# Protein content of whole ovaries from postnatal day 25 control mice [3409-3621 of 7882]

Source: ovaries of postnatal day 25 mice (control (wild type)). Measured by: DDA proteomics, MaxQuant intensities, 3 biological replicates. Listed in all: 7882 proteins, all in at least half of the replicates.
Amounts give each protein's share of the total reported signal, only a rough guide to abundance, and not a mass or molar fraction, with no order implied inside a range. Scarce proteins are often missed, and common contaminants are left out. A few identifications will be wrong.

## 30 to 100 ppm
Symbol,Protein id,Name
Aatf,Q9JKX4,Protein AATF
Abcb6,Q9DC29,ATP-binding cassette sub-family B member 6
Abhd16a,Q9Z1Q2,Phosphatidylserine lipase ABHD16A
Acox3,Q9EPL9,Peroxisomal acyl-coenzyme A oxidase 3
Acsl6,Q91WC3,Long-chain-fatty-acid--CoA ligase 6
Actr1b,Q8R5C5,Beta-centractin
Ago2,Q8CJG0,Protein argonaute-2
Ak1,Q9R0Y5,Adenylate kinase isoenzyme 1
Akr1c13,Q8VC28,Aldo-keto reductase family 1 member C13
Akt1s1,Q9D1F4,Proline-rich AKT1 substrate 1
Anapc13,Q8R034,Anaphase-promoting complex subunit 13
Ap1s1,P61967,AP-1 complex subunit sigma-1A
Arid1b,E9Q4N7,AT-rich interactive domain-containing protein 1B
Arx,O35085,Homeobox protein ARX
Atp6ap1,Q9R1Q9,V-type proton ATPase subunit S1
Atp6v0a1,Q9Z1G4,V-type proton ATPase 116 kDa subunit a 1
B3glct,Q8BHT6,"Beta-1,3-glucosyltransferase"
Bad,Q61337,Bcl2-associated agonist of cell death
Bcl10,Q9Z0H7,B-cell lymphoma/leukemia 10
Bid,P70444,BH3-interacting domain death agonist
Birc6,O88738,Dual E2 ubiquitin-conjugating enzyme/E3 ubiquitin-protein ligase BIRC6
Btd,Q8CIF4,Biotinidase
Bysl,O54825,Bystin
CA052_MOUSE,Q9CWU4,UPF0690 protein C1orf52 homolog
Camlg,P49070,Guided entry of tail-anchored proteins factor CAMLG
Ccnt1,Q9QWV9,Cyclin-T1
Cd93,O89103,Complement component C1q receptor
Cdc40,Q9DC48,Pre-mRNA-processing factor 17
Cdc42ep5,Q9Z0X0,Cdc42 effector protein 5
Cfd,P03953,Complement factor D
Clcc1,Q99LI2,Chloride channel CLIC-like protein 1
Clip1,Q922J3,CAP-Gly domain-containing linker protein 1
Clp1,Q99LI9,Polyribonucleotide 5'-hydroxyl-kinase Clp1
Col6a6,Q8C6K9,Collagen alpha-6(VI) chain
Colgalt2,Q6NVG7,Procollagen galactosyltransferase 2
Cox20,Q9D7J4,"Cytochrome c oxidase assembly protein COX20, mitochondrial"
Cst3,P21460,Cystatin-C
Ctsh,P49935,Pro-cathepsin H
Cul7,Q8VE73,Cullin-7
Dcun1d5,Q9CXV9,DCN1-like protein 5
Derl3,Q9D8K3,Derlin-3
Dhdh,Q9DBB8,"Trans-1,2-dihydrobenzene-1,2-diol dehydrogenase"
Dnajb6,O54946,DnaJ homolog subfamily B member 6
Dock1,Q8BUR4,Dedicator of cytokinesis protein 1
Dock4,P59764,Dedicator of cytokinesis protein 4
Dohh,Q99LN9,Deoxyhypusine hydroxylase
Dtd2,Q8BHA3,D-aminoacyl-tRNA deacylase 2
Dvl2,Q60838,Segment polarity protein dishevelled homolog DVL-2
Eef2k,O08796,Eukaryotic elongation factor 2 kinase
Efemp2,Q9WVJ9,EGF-containing fibulin-like extracellular matrix protein 2
Efnb1,P52795,Ephrin-B1
Emc2,Q9CRD2,ER membrane protein complex subunit 2
Eno2,P17183,Gamma-enolase
Entpd2,O55026,Ectonucleoside triphosphate diphosphohydrolase 2
Epn3,Q91W69,Epsin-3
Ergic3,Q9CQE7,Endoplasmic reticulum-Golgi intermediate compartment protein 3
Erlec1,Q8VEH8,Endoplasmic reticulum lectin 1
Erlin1,Q91X78,Erlin-1
Esam,Q925F2,Endothelial cell-selective adhesion molecule
F13a1,Q8BH61,Coagulation factor XIII A chain
Fads2,Q9Z0R9,Acyl-CoA 6-desaturase
Faim,Q9WUD8,Fas apoptotic inhibitory molecule 1
Fars2,Q99M01,"Phenylalanine--tRNA ligase, mitochondrial"
Flii,Q9JJ28,Protein flightless-1 homolog
Fmo1,P50285,Flavin-containing monooxygenase 1
Focad,A2AKG8,Focadhesin
Gadd45gip1,Q9CR59,Large ribosomal subunit protein mL64
Gbf1,Q6DFZ1,Golgi-specific brefeldin A-resistance guanine nucleotide exchange factor 1
Gbp2,Q9Z0E6,Guanylate-binding protein 2
Gemin5,Q8BX17,Gem-associated protein 5
Gipc1,Q9Z0G0,PDZ domain-containing protein GIPC1
Gnb4,P29387,Guanine nucleotide-binding protein subunit beta-4
Golga3,P55937,Golgin subfamily A member 3
Golga4,Q91VW5,Golgin subfamily A member 4
Gtf3c1,Q8K284,General transcription factor 3C polypeptide 1
Gtpbp1,O08582,GTP-binding protein 1
Gys1,Q9Z1E4,"Glycogen [starch] synthase, muscle"
Hdac3,O88895,Histone deacetylase 3
Hdac4,Q6NZM9,Histone deacetylase 4
Hmg20a,Q9DC33,High mobility group protein 20A
Hpgd,Q8VCC1,15-hydroxyprostaglandin dehydrogenase [NAD(+)]
Il1rap,Q61730,Interleukin-1 receptor accessory protein
Irgm1,Q60766,Immunity-related GTPase family M protein 1
Irgq,Q8VIM9,Immunity-related GTPase family Q protein
Isca2,Q9DCB8,"Iron-sulfur cluster assembly 2 homolog, mitochondrial"
Isy1,Q69ZQ2,Pre-mRNA-splicing factor ISY1 homolog
Itga2,Q62469,Integrin alpha-2
Itgb2,P11835,Integrin beta-2
Itih3,Q61704,Inter-alpha-trypsin inhibitor heavy chain H3
Jak1,P52332,Tyrosine-protein kinase JAK1
Kif4,P33174,Chromosome-associated kinesin KIF4
Klc1,O88447,Kinesin light chain 1
Klhdc4,Q921I2,Kelch domain-containing protein 4
Klhl31,Q8BWA5,Kelch-like protein 31
Limch1,Q3UH68,LIM and calponin homology domains-containing protein 1
Lmtk3,Q5XJV6,Serine/threonine-protein kinase LMTK3
Ltf,P08071,Lactotransferrin
Man1b1,A2AJ15,"Endoplasmic reticulum mannosyl-oligosaccharide 1,2-alpha-mannosidase"
Man2c1,Q91W89,Alpha-mannosidase 2C1
Marchf5,Q3KNM2,E3 ubiquitin-protein ligase MARCHF5
Mboat7,Q8CHK3,Membrane-bound acylglycerophosphatidylinositol O-acyltransferase MBOAT7
Meak7,Q8K0P3,MTOR-associated protein MEAK7
Mia2,Q91ZV0,Melanoma inhibitory activity protein 2
Minpp1,Q9Z2L6,Multiple inositol polyphosphate phosphatase 1
Mmab,Q9D273,Corrinoid adenosyltransferase MMAB
Mmp14,P53690,Matrix metalloproteinase-14
Mrc1,Q61830,Macrophage mannose receptor 1
Mrpl18,Q9CQL5,Large ribosomal subunit protein uL18m
Mrpl28,Q9D1B9,Large ribosomal subunit protein bL28m
Mrpl44,Q9CY73,Large ribosomal subunit protein mL44
Mrpl53,Q9D1H8,Large ribosomal subunit protein mL53
Mrps30,Q9D0G0,Large ribosomal subunit protein mL65
Mrps9,Q9D7N3,Small ribosomal subunit protein uS9m
Mtnd4,P03911,NADH-ubiquinone oxidoreductase chain 4
Nherf2,Q9JHL1,Na(+)/H(+) exchange regulatory cofactor NHE-RF2
Nnt,Q61941,"NAD(P) transhydrogenase, mitochondrial"
Nob1,Q8BW10,RNA-binding protein NOB1
Nol6,Q8R5K4,Nucleolar protein 6
Nop16,Q9CPT5,Nucleolar protein 16
Nosip,Q9D6T0,Nitric oxide synthase-interacting protein
Nrip2,Q9JHR9,Nuclear receptor-interacting protein 2
Nt5c2,Q3V1L4,Cytosolic purine 5'-nucleotidase
Ntpcr,Q9CQA9,Cancer-related nucleoside-triphosphatase homolog
Nudt9,Q8BVU5,"ADP-ribose pyrophosphatase, mitochondrial"
Os9,Q8K2C7,Protein OS-9
Otud4,B2RRE7,OTU domain-containing protein 4
Oxa1l,Q8BGA9,Mitochondrial inner membrane protein OXA1L
P3h4,Q8K2B0,Endoplasmic reticulum protein SC65
Pbrm1,Q8BSQ9,Protein polybromo-1
Pbx3,O35317,Pre-B-cell leukemia transcription factor 3
Pdxp,P60487,Chronophin
Pecam1,Q08481,Platelet endothelial cell adhesion molecule
Pex11b,Q9Z210,Peroxisomal membrane protein 11B
Pfkp,Q9WUA3,"ATP-dependent 6-phosphofructokinase, platelet type"
Pggt1b,Q8BUY9,Geranylgeranyl transferase type-1 subunit beta
Pigt,Q8BXQ2,GPI-anchor transamidase component PIGT
Pkig,O70139,cAMP-dependent protein kinase inhibitor gamma
Pls1,Q3V0K9,Plastin-1
Plscr3,Q9JIZ9,Phospholipid scramblase 3
Pnisr,A2AJT4,Arginine/serine-rich protein PNISR
Pnpla2,Q8BJ56,Patatin-like phospholipase domain-containing protein 2
Podxl,Q9R0M4,Podocalyxin
Postn,Q62009,Periostin
Ppil2,Q9D787,RING-type E3 ubiquitin-protein ligase PPIL2
Ppil3,Q9D6L8,Peptidyl-prolyl cis-trans isomerase-like 3
Ppp1r18,Q8BQ30,Phostensin
Ppp1r9b,Q6R891,Neurabin-2
Ppp6r1,Q7TSI3,Serine/threonine-protein phosphatase 6 regulatory subunit 1
Ppp6r2,Q8R3Q2,Serine/threonine-protein phosphatase 6 regulatory subunit 2
Pter,Q60866,N-acetyltaurine hydrolase
Ptp4a1,Q63739,Protein tyrosine phosphatase type IVA 1
Ptpra,P18052,Receptor-type tyrosine-protein phosphatase alpha
Pum2,Q80U58,Pumilio homolog 2
Pus1,Q9WU56,Pseudouridylate synthase 1 homolog
Qsox1,Q8BND5,Sulfhydryl oxidase 1
Rab13,Q9DD03,Ras-related protein Rab-13
Rab23,P35288,Ras-related protein Rab-23
Rab24,P35290,Ras-related protein Rab-24
Rab3d,P35276,Ras-related protein Rab-3D
Reep5,Q60870,Receptor expression-enhancing protein 5
Rnf2,Q9CQJ4,E3 ubiquitin-protein ligase RING2
Rpap3,Q9D706,RNA polymerase II-associated protein 3
Rrp12,Q6P5B0,RRP12-like protein
Rwdd4,Q9CPR1,RWD domain-containing protein 4
Scrn1,Q9CZC8,Secernin-1
Scyl1,Q9EQC5,N-terminal kinase-like protein
Sdf4,Q61112,45 kDa calcium-binding protein
Senp3,Q9EP97,Sentrin-specific protease 3
Setd1a,E9PYH6,Histone-lysine N-methyltransferase SETD1A
Sh2b1,Q91ZM2,SH2B adapter protein 1
Sh3glb2,Q8R3V5,Endophilin-B2
Sipa1,P46062,Signal-induced proliferation-associated protein 1
Slc12a2,P55012,Solute carrier family 12 member 2
Slc27a3,O88561,Long-chain fatty acid transport protein 3
Sparcl1,P70663,SPARC-like protein 1
Ssbp3,Q9D032,Single-stranded DNA-binding protein 3
Stag2,O35638,Cohesin subunit SA-2
Stambp,Q9CQ26,STAM-binding protein
Stim1,P70302,Stromal interaction molecule 1
Stxbp6,Q8R3T5,Syntaxin-binding protein 6
Synj2bp,Q9D6K5,Synaptojanin-2-binding protein
Tacc1,Q6Y685,Transforming acidic coiled-coil-containing protein 1
Tars3,Q8BLY2,"Threonine--tRNA ligase 2, cytoplasmic"
Tax1bp1,Q3UKC1,Tax1-binding protein 1 homolog
Tbce,Q8CIV8,Tubulin-specific chaperone E
Thumpd3,P97770,tRNA (guanine(6)-N(2))-methyltransferase THUMP3
Tmf1,B9EKI3,TATA element modulatory factor
Tor1b,Q9ER41,Torsin-1B
Tpd52l1,O54818,Tumor protein D53
Tram1,Q91V04,Translocating chain-associated membrane protein 1
Tsen15,Q8R3W5,tRNA-splicing endonuclease subunit Sen15
Tulp3,O88413,Tubby-related protein 3
Tyms,P07607,Thymidylate synthase
Uap1,Q91YN5,UDP-N-acetylhexosamine pyrophosphorylase
Ubac2,Q8R1K1,Ubiquitin-associated domain-containing protein 2
Ube4b,Q9ES00,Ubiquitin conjugation factor E4 B
Ubr7,Q8BU04,Putative E3 ubiquitin-protein ligase UBR7
Ufl1,Q8CCJ3,E3 UFM1-protein ligase 1
Uqcc1,Q9CWU6,Ubiquinol-cytochrome c reductase complex assembly factor 1
Usp11,Q99K46,Ubiquitin carboxyl-terminal hydrolase 11
Usp24,B1AY13,Ubiquitin carboxyl-terminal hydrolase 24
Utp14a,Q640M1,U3 small nucleolar RNA-associated protein 14 homolog A
Vamp8,O70404,Vesicle-associated membrane protein 8
Vps50,Q8CI71,Syndetin
Wdr4,Q9EP82,tRNA (guanine-N(7)-)-methyltransferase non-catalytic subunit WDR4
Wt1,P22561,Wilms tumor protein homolog
Xrn1,P97789,5'-3' exoribonuclease 1
Yars2,Q8BYL4,"Tyrosine--tRNA ligase, mitochondrial"
Yme1l1,O88967,ATP-dependent zinc metalloprotease YME1L1
Yrdc,Q3U5F4,Threonylcarbamoyl-AMP synthase
Ythdc1,E9Q5K9,YTH domain-containing protein 1
Zc3hav1,Q3UPF5,Zinc finger CCCH-type antiviral protein 1
Zmiz1,Q6P1E1,Zinc finger MIZ domain-containing protein 1